Mus musculus Irx1 – Iroquois-class homeodomain protein IRX-1

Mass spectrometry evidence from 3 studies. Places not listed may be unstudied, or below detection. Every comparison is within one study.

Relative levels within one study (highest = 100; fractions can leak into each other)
- lung 100, brain 44, stomach 35, large intestine 28

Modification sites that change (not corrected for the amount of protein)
- S208 phosphorylation (P81068): dexamethasone vs untreated, both unstimulated [mouse 3T3-L1 adipocytes differentiated in culture]: 2.1x lower (n=4)
- S280 phosphorylation (P81068): HBSS starvation (1 h) vs fed DMEM, in ULK1-re-expressing cells [ULK1/ULK2 double knockout mouse embryonic fibroblasts]: 1.5x lower (n=5)
- S280 phosphorylation (P81068): human ULK1 re-expression vs vector control, both starved in HBSS [ULK1/ULK2 double knockout mouse embryonic fibroblasts]: 2x lower (n=5)
- S298 phosphorylation (P81068): HBSS starvation (1 h) vs fed DMEM, in ULK1-re-expressing cells [ULK1/ULK2 double knockout mouse embryonic fibroblasts]: 2.1x lower (n=5)
- S325 phosphorylation (P81068): HBSS starvation (1 h) vs fed DMEM, in ULK1-re-expressing cells [ULK1/ULK2 double knockout mouse embryonic fibroblasts]: 1.8x lower (n=5)
- S447 phosphorylation (P81068): dexamethasone vs untreated, both insulin-stimulated [mouse 3T3-L1 adipocytes differentiated in culture]: 2.9x lower (n=4)
- S447 phosphorylation (P81068): TNF vs untreated, both insulin-stimulated [mouse 3T3-L1 adipocytes differentiated in culture]: 1.9x higher (n=4)
- S447 phosphorylation (P81068): HBSS starvation (1 h) vs fed DMEM, in ULK1-re-expressing cells [ULK1/ULK2 double knockout mouse embryonic fibroblasts]: 1.6x lower (n=5)
- S454 phosphorylation (P81068): HBSS starvation (1 h) vs fed DMEM, in ULK1-re-expressing cells [ULK1/ULK2 double knockout mouse embryonic fibroblasts]: 1.7x lower (n=5)